## M17, Late embryogenesis abundant protein M17 in Arabidopsis thaliana

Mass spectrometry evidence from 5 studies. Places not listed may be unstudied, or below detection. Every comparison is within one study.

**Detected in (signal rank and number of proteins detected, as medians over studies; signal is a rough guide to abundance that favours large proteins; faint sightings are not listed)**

- seed; no. 290 of 4400 (2 studies, 190 to 400)

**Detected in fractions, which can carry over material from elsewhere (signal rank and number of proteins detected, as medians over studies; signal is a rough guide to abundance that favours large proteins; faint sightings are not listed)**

- seed, polysomes; no. 890 of 5300 (1 study)

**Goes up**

- lon1-1 mutant vs wild type Col-0 [8-day-old dark-grown seedlings of Arabidopsis thaliana]: 2.3-fold (n=3)

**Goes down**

- imbibed (48 h) vs freshly harvested seeds, polysomal fraction [seeds of Arabidopsis thaliana accession Col-0]: quantified only in Col FH poly (n=3)
- nitrogen starvation vs control with nitrogen, in atg7 knockout [Arabidopsis thaliana plants]: quantified only in atg7 control (n=4)